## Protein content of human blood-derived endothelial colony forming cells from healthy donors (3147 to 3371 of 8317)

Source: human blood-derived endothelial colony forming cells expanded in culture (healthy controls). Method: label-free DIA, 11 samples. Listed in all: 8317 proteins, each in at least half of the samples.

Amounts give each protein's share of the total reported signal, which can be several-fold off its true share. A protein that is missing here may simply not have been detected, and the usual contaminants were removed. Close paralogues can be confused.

rank,gene name,protein id,protein,abundance (ppm),seen in
3147,YTHDF3,Q7Z739,YTH domain-containing family protein 3,36,11/11
3148,DCHS1,Q96JQ0,Protocadherin-16,36,11/11
3149,SLC44A1,Q8WWI5,Choline transporter-like protein 1,36,11/11
3150,EMC6,Q9BV81,ER membrane protein complex subunit 6,36,11/11
3151,UACA,Q9BZF9,Uveal autoantigen with coiled-coil domains and ankyrin repeats,36,11/11
3152,SIGMAR1,Q99720,Sigma non-opioid intracellular receptor 1,36,11/11
3153,TMX4,Q9H1E5,Thioredoxin-related transmembrane protein 4,36,11/11
3154,FOXK1,P85037,Forkhead box protein K1,36,11/11
3155,WDR33,Q9C0J8,pre-mRNA 3' end processing protein WDR33,36,11/11
3156,GIT2,Q14161,ARF GTPase-activating protein GIT2,36,11/11
3157,PPP3CB/PPP3CA,P16298,Serine/threonine-protein phosphatase 2B catalytic subunit beta isoform,36,11/11
3158,TMEM263,Q8WUH6,Transmembrane protein 263,36,11/11
3159,PCID2,Q5JVF3,PCI domain-containing protein 2,36,11/11
3160,GNPTG,Q9UJJ9,N-acetylglucosamine-1-phosphotransferase subunit gamma,36,11/11
3161,CTPS2,Q9NRF8,CTP synthase 2,36,11/11
3162,SETD3,Q86TU7,Actin-histidine N-methyltransferase,36,11/11
3163,GEMIN4,P57678,Gem-associated protein 4,36,11/11
3164,HSPA14,Q0VDF9,Heat shock 70 kDa protein 14,35,11/11
3165,RBM10,P98175,RNA-binding protein 10,35,11/11
3166,NUDT14,O95848,Uridine diphosphate glucose pyrophosphatase NUDT14,35,11/11
3167,GOLGA2,Q08379,Golgin subfamily A member 2,35,11/11
3168,ADD3,Q9UEY8,Gamma-adducin,35,11/11
3169,STAT5A/STAT5B,P42229,Signal transducer and activator of transcription 5A,35,11/11
3170,WDR12,Q9GZL7,Ribosome biogenesis protein WDR12,35,11/11
3171,TBC1D22A,Q8WUA7,TBC1 domain family member 22A,35,11/11
3172,MRPL4,Q9BYD3,Large ribosomal subunit protein uL4m,35,11/11
3173,MRE11,P49959,Double-strand break repair protein MRE11,35,11/11
3174,GPD1L,Q8N335,Glycerol-3-phosphate dehydrogenase 1-like protein,35,11/11
3175,WBP2,Q969T9,WW domain-binding protein 2,35,11/11
3176,SPPL2A,Q8TCT8,Signal peptide peptidase-like 2A,35,11/11
3177,ARHGAP4,P98171,Rho GTPase-activating protein 4,35,11/11
3178,LAMA5,O15230,Laminin subunit alpha-5,35,11/11
3179,PEX11B,O96011,Peroxisomal membrane protein 11B,35,11/11
3180,NHERF2,Q15599,Na(+)/H(+) exchange regulatory cofactor NHE-RF2,35,11/11
3181,TRIM21,P19474,E3 ubiquitin-protein ligase TRIM21,35,11/11
3182,INPP1,P49441,Inositol polyphosphate 1-phosphatase,35,11/11
3183,SRR,Q9GZT4,Serine racemase,35,11/11
3184,MAP2K3,P46734,Dual specificity mitogen-activated protein kinase kinase 3,35,11/11
3185,NUFIP2,Q7Z417,FMR1-interacting protein NUFIP2,35,11/11
3186,MSRA,Q9UJ68,Mitochondrial peptide methionine sulfoxide reductase,35,11/11
3187,HAT1,O14929,Histone acetyltransferase type B catalytic subunit,35,11/11
3188,PDCD11,Q14690,Protein RRP5 homolog,35,11/11
3189,PYCR2,Q96C36,Pyrroline-5-carboxylate reductase 2,35,11/11
3190,EMC2,Q15006,ER membrane protein complex subunit 2,35,11/11
3191,THOC5,Q13769,THO complex subunit 5,35,11/11
3192,ATXN3,P54252,Ataxin-3,35,11/11
3193,RPL26L1,Q9UNX3,Ribosomal protein uL24-like,35,11/11
3194,RELL1,Q8IUW5,RELT-like protein 1,35,11/11
3195,CBL,P22681,E3 ubiquitin-protein ligase CBL,35,11/11
3196,APOL2,Q9BQE5,Apolipoprotein L2,35,11/11
3197,EXOSC8,Q96B26,Exosome complex component RRP43,35,11/11
3198,PC,P11498,"Pyruvate carboxylase, mitochondrial",35,11/11
3199,EIF2B2,P49770,Translation initiation factor eIF2B subunit beta,35,11/11
3200,ZFPL1,O95159,Zinc finger protein-like 1,35,11/11
3201,TAMM41,Q96BW9,"Phosphatidate cytidylyltransferase, mitochondrial",35,11/11
3202,IL6ST,P40189,Interleukin-6 receptor subunit beta,35,11/11
3203,FUCA2,Q9BTY2,Plasma alpha-L-fucosidase,35,11/11
3204,ABHD16A,O95870,Phosphatidylserine lipase ABHD16A,35,11/11
3205,PDCL,Q13371,Phosducin-like protein,35,11/11
3206,MRPL28,Q13084,Large ribosomal subunit protein bL28m,35,11/11
3207,POGLUT2,Q6UW63,Protein O-glucosyltransferase 2,35,11/11
3208,ROMO1,P60602,Reactive oxygen species modulator 1,35,11/11
3209,OPA3,Q9H6K4,Optic atrophy 3 protein,35,11/11
3210,HECTD1,Q9ULT8,E3 ubiquitin-protein ligase HECTD1,35,11/11
3211,URB1,O60287,Nucleolar pre-ribosomal-associated protein 1,35,11/11
3212,DENND10,Q8TCE6,DENN domain-containing protein 10,35,11/11
3213,PLSCR1,O15162,Phospholipid scramblase 1,35,11/11
3214,ASPSCR1,Q9BZE9,Tether containing UBX domain for GLUT4,35,11/11
3215,MAPK12,P53778,Mitogen-activated protein kinase 12,34,11/11
3216,PLSCR4,Q9NRQ2,Phospholipid scramblase 4,34,11/11
3217,YTHDF2,Q9Y5A9,YTH domain-containing family protein 2,34,11/11
3218,PRPSAP2,O60256,Phosphoribosyl pyrophosphate synthase-associated protein 2,34,11/11
3219,FAF1,Q9UNN5,FAS-associated factor 1,34,11/11
3220,NT5C2,P49902,Cytosolic purine 5'-nucleotidase,34,11/11
3221,ABHD11,Q8NFV4,sn-1-specific diacylglycerol lipase ABHD11,34,11/11
3222,PWP2,Q15269,Periodic tryptophan protein 2 homolog,34,11/11
3223,STRN4,Q9NRL3,Striatin-4,34,11/11
3224,SBF2,Q86WG5,Myotubularin-related protein 13,34,11/11
3225,SHROOM4,Q9ULL8,Protein Shroom4,34,11/11
3226,DUSP12,Q9UNI6,Dual specificity protein phosphatase 12,34,11/11
3227,MAN2C1,Q9NTJ4,Alpha-mannosidase 2C1,34,11/11
3228,DCXR,Q7Z4W1,L-xylulose reductase,34,11/11
3229,HSBP1,O75506,Heat shock factor-binding protein 1,34,11/11
3230,ABHD12,Q8N2K0,Lysophosphatidylserine lipase ABHD12,34,11/11
3231,MTA1,Q13330,Metastasis-associated protein MTA1,34,11/11
3232,MPZL1,O95297,Myelin protein zero-like protein 1,34,11/11
3233,MRPL3,P09001,Large ribosomal subunit protein uL3m,34,11/11
3234,CHKB,Q9Y259,Choline/ethanolamine kinase,34,11/11
3235,SRGAP2,O75044,SLIT-ROBO Rho GTPase-activating protein 2,34,11/11
3236,SMARCD2,Q92925,SWI/SNF-related matrix-associated actin-dependent regulator of chromatin subfamily D member 2,34,11/11
3237,NOC3L,Q8WTT2,Nucleolar complex protein 3 homolog,34,11/11
3238,SUSD5,O60279,Sushi domain-containing protein 5,34,11/11
3239,TAB1,Q15750,TGF-beta-activated kinase 1 and MAP3K7-binding protein 1,34,11/11
3240,MRPS21,P82921,Small ribosomal subunit protein bS21m,34,11/11
3241,KIFBP,Q96EK5,KIF-binding protein,34,11/11
3242,GSTT2/GSTT2B,P0CG29,Glutathione S-transferase theta-2,34,11/11
3243,TIMM8B,Q9Y5J9,Mitochondrial import inner membrane translocase subunit Tim8 B,34,11/11
3244,AASS,Q9UDR5,"Alpha-aminoadipic semialdehyde synthase, mitochondrial",34,11/11
3245,CDC73,Q6P1J9,Parafibromin,34,11/11
3246,FN3K,Q9H479,Fructosamine-3-kinase,34,11/11
3247,RETREG2,Q8NC44,Reticulophagy regulator 2,34,11/11
3248,MRC2,Q9UBG0,C-type mannose receptor 2,34,11/11
3249,SPAG9,O60271,C-Jun-amino-terminal kinase-interacting protein 4,34,11/11
3250,NOB1,Q9ULX3,RNA-binding protein NOB1,34,11/11
3251,BCKDHA,P12694,"2-oxoisovalerate dehydrogenase subunit alpha, mitochondrial",34,11/11
3252,RAB33B,Q9H082,Ras-related protein Rab-33B,34,11/11
3253,ARPIN,Q7Z6K5,Arpin,34,11/11
3254,LAMTOR2,Q9Y2Q5,Ragulator complex protein LAMTOR2,34,11/11
3255,TMBIM1,Q969X1,Protein lifeguard 3,34,11/11
3256,ABRAXAS2,Q15018,BRISC complex subunit Abraxas 2,34,11/11
3257,ERI3,O43414,ERI1 exoribonuclease 3,34,11/11
3258,ZC3H7B,Q9UGR2,Zinc finger CCCH domain-containing protein 7B,34,11/11
3259,NDUFAF3,Q9BU61,NADH dehydrogenase [ubiquinone] 1 alpha subcomplex assembly factor 3,34,11/11
3260,CARD19,Q96LW7,Caspase recruitment domain-containing protein 19,34,11/11
3261,PIGK,Q92643,GPI-anchor transamidase,34,11/11
3262,ANKMY2,Q8IV38,Ankyrin repeat and MYND domain-containing protein 2,34,11/11
3263,BIN3,Q9NQY0,Bridging integrator 3,34,11/11
3264,MSH6,P52701,DNA mismatch repair protein Msh6,34,11/11
3265,HIKESHI,Q53FT3,Protein Hikeshi,34,11/11
3266,MROH1,Q8NDA8,Maestro heat-like repeat-containing protein family member 1,34,11/11
3267,TRNT1,Q96Q11,"CCA tRNA nucleotidyltransferase 1, mitochondrial",34,11/11
3268,GALT,P07902,Galactose-1-phosphate uridylyltransferase,34,11/11
3269,CLPX,O76031,"ATP-dependent clpX-like chaperone, mitochondrial",34,11/11
3270,SLC27A1,Q6PCB7,Long-chain fatty acid transport protein 1,34,11/11
3271,DDX60,Q8IY21,Probable ATP-dependent RNA helicase DDX60,34,11/11
3272,VTI1B,Q9UEU0,Vesicle transport through interaction with t-SNAREs homolog 1B,34,11/11
3273,APIP,Q96GX9,Methylthioribulose-1-phosphate dehydratase,33,11/11
3274,ATM,Q13315,Serine-protein kinase ATM,33,11/11
3275,ACADS,P16219,"Short-chain specific acyl-CoA dehydrogenase, mitochondrial",33,11/11
3276,MRPS14,O60783,Small ribosomal subunit protein uS14m,33,11/11
3277,PGPEP1,Q9NXJ5,Pyroglutamyl-peptidase 1,33,11/11
3278,C4A,P0C0L4,Complement C4-A,33,11/11
3279,NOL6,Q9H6R4,Nucleolar protein 6,33,11/11
3280,NELFCD,Q8IXH7,Negative elongation factor C/D,33,11/11
3281,ME1,P48163,NADP-dependent malic enzyme,33,11/11
3282,FAM168B,A1KXE4,Myelin-associated neurite-outgrowth inhibitor,33,11/11
3283,ZW10,O43264,Centromere/kinetochore protein zw10 homolog,33,11/11
3284,TSPAN14,Q8NG11,Tetraspanin-14,33,11/11
3285,TEX30,Q5JUR7,Testis-expressed protein 30,33,11/11
3286,NCBP2AS2,Q69YL0,Protein NCBP2AS2,33,11/11
3287,LRBA,P50851,Lipopolysaccharide-responsive and beige-like anchor protein,33,11/11
3288,VPS39,Q96JC1,Vam6/Vps39-like protein,33,11/11
3289,P2RX4,Q99571,P2X purinoceptor 4,33,11/11
3290,LZTFL1,Q9NQ48,Leucine zipper transcription factor-like protein 1,33,11/11
3291,DBT,P11182,"Lipoamide acyltransferase component of branched-chain alpha-keto acid dehydrogenase complex, mitochondrial",33,11/11
3292,UBAP2,Q5T6F2,Ubiquitin-associated protein 2,33,11/11
3293,AAGAB,Q6PD74,Alpha- and gamma-adaptin-binding protein p34,33,11/11
3294,FUT11,Q495W5,GDP-fucose protein O-fucosyltransferase 4,33,11/11
3295,TBL3,Q12788,Transducin beta-like protein 3,33,11/11
3296,ARHGEF15,O94989,Rho guanine nucleotide exchange factor 15,33,11/11
3297,ABLIM3,O94929,Actin-binding LIM protein 3,33,11/11
3298,SELENOS,Q9BQE4,Selenoprotein S,33,11/11
3299,CLPTM1,O96005,Putative lipid scramblase CLPTM1,33,11/11
3300,MCM7,P33993,DNA replication licensing factor MCM7,33,11/11
3301,RNF114,Q9Y508,E3 ubiquitin-protein ligase RNF114,33,11/11
3302,THEM6,Q8WUY1,Protein THEM6,33,11/11
3303,PIGT,Q969N2,GPI-anchor transamidase component PIGT,33,11/11
3304,UQCC2,Q9BRT2,Ubiquinol-cytochrome c reductase complex assembly factor 2,33,11/11
3305,DLG1,Q12959,Disks large homolog 1,33,11/11
3306,GOSR1,O95249,Golgi SNAP receptor complex member 1,33,11/11
3307,CTSF,Q9UBX1,Cathepsin F,33,11/11
3308,UBTD1,Q9HAC8,Ubiquitin domain-containing protein 1,33,11/11
3309,PAXX,Q9BUH6,Protein PAXX,33,11/11
3310,IRAK2,O43187,Interleukin-1 receptor-associated kinase-like 2,33,11/11
3311,RAMAC,Q9BTL3,RNA guanine-N7 methyltransferase activating subunit,33,11/11
3312,CHMP2B,Q9UQN3,Charged multivesicular body protein 2b,33,11/11
3313,RBP1,P09455,Retinol-binding protein 1,33,10/11
3314,ANO6,Q4KMQ2,Anoctamin-6,33,11/11
3315,SLC12A9,Q9BXP2,Solute carrier family 12 member 9,33,11/11
3316,TCF25,Q9BQ70,Ribosome quality control complex subunit TCF25,33,11/11
3317,TTC28,Q96AY4,Tetratricopeptide repeat protein 28,33,11/11
3318,ASB9,Q96DX5,Ankyrin repeat and SOCS box protein 9,33,11/11
3319,CNTNAP1,P78357,Contactin-associated protein 1,33,11/11
3320,UXT,Q9UBK9,Protein UXT,33,11/11
3321,ECSCR,Q19T08,Endothelial cell-specific chemotaxis regulator,32,11/11
3322,APPL1,Q9UKG1,DCC-interacting protein 13-alpha,32,11/11
3323,PRPF38A,Q8NAV1,Pre-mRNA-splicing factor 38A,32,11/11
3324,HECW2,Q9P2P5,E3 ubiquitin-protein ligase HECW2,32,11/11
3325,LRRFIP2,Q9Y608,Leucine-rich repeat flightless-interacting protein 2,32,11/11
3326,VPS26B,Q4G0F5,Vacuolar protein sorting-associated protein 26B,32,11/11
3327,HSF1,Q00613,Heat shock factor protein 1,32,11/11
3328,LRCH1,Q9Y2L9,Leucine-rich repeat and calponin homology domain-containing protein 1,32,11/11
3329,CD99L2,Q8TCZ2,CD99 antigen-like protein 2,32,11/11
3330,SLC25A10,Q9UBX3,Mitochondrial dicarboxylate carrier,32,11/11
3331,YIF1B,Q5BJH7,Protein YIF1B,32,11/11
3332,CARS2,Q9HA77,"Probable cysteine--tRNA ligase, mitochondrial",32,11/11
3333,SHPK,Q9UHJ6,Sedoheptulokinase,32,11/11
3334,AARSD1,Q9BTE6,Alanyl-tRNA editing protein Aarsd1,32,11/11
3335,NPC1,O15118,NPC intracellular cholesterol transporter 1,32,11/11
3336,TXNDC15,Q96J42,Thioredoxin domain-containing protein 15,32,11/11
3337,ITM2B,Q9Y287,Integral membrane protein 2B,32,11/11
3338,IKBKG,Q9Y6K9,NF-kappa-B essential modulator,32,11/11
3339,COG5,Q9UP83,Conserved oligomeric Golgi complex subunit 5,32,11/11
3340,COG1,Q8WTW3,Conserved oligomeric Golgi complex subunit 1,32,11/11
3341,NFKBIB,Q15653,NF-kappa-B inhibitor beta,32,11/11
3342,WASHC3,Q9Y3C0,WASH complex subunit 3,32,11/11
3343,MRPL14,Q6P1L8,Large ribosomal subunit protein uL14m,32,11/11
3344,AFG2A,Q8NB90,ATPase family gene 2 protein homolog A,32,11/11
3345,NLRP1,Q9C000,"NACHT, LRR and PYD domains-containing protein 1",32,11/11
3346,EXOSC7,Q15024,Exosome complex component RRP42,32,11/11
3347,SMARCE1,Q969G3,SWI/SNF-related matrix-associated actin-dependent regulator of chromatin subfamily E member 1,32,11/11
3348,IKBKB,O14920,Inhibitor of nuclear factor kappa-B kinase subunit beta,32,11/11
3349,PHLDB1,Q86UU1,Pleckstrin homology-like domain family B member 1,32,11/11
3350,MSH2,P43246,DNA mismatch repair protein Msh2,32,11/11
3351,METTL16,Q86W50,RNA N(6)-adenosine-methyltransferase METTL16,32,11/11
3352,GTF2F1,P35269,General transcription factor IIF subunit 1,32,11/11
3353,LIN7C,Q9NUP9,Protein lin-7 homolog C,32,11/11
3354,HECTD3,Q5T447,E3 ubiquitin-protein ligase HECTD3,32,11/11
3355,WRNIP1,Q96S55,ATPase WRNIP1,32,11/11
3356,SHTN1,A0MZ66,Shootin-1,32,11/11
3357,PDCL3,Q9H2J4,Phosducin-like protein 3,32,11/11
3358,GRIPAP1,Q4V328,GRIP1-associated protein 1,32,11/11
3359,SPAG7,O75391,Sperm-associated antigen 7,32,11/11
3360,WIPI2,Q9Y4P8,WD repeat domain phosphoinositide-interacting protein 2,32,11/11
3361,PUM3,Q15397,Pumilio homolog 3,32,11/11
3362,MBNL1,Q9NR56,Muscleblind-like protein 1,32,11/11
3363,AP1S2,P56377,AP-1 complex subunit sigma-2,32,11/11
3364,CALHM5,Q8N5C1,Calcium homeostasis modulator protein 5,32,10/11
3365,DYNLL2,Q96FJ2,"Dynein light chain 2, cytoplasmic",32,11/11
3366,FKBP14,Q9NWM8,Peptidyl-prolyl cis-trans isomerase FKBP14,32,11/11
3367,RRM1,P23921,Ribonucleoside-diphosphate reductase large subunit,32,11/11
3368,BMS1,Q14692,Ribosome biogenesis protein BMS1 homolog,32,11/11
3369,PRKAB1,Q9Y478,5'-AMP-activated protein kinase subunit beta-1,32,11/11
3370,GRK2,P25098,Beta-adrenergic receptor kinase 1,32,11/11
3371,DNAJC1,Q96KC8,DnaJ homolog subfamily C member 1,32,11/11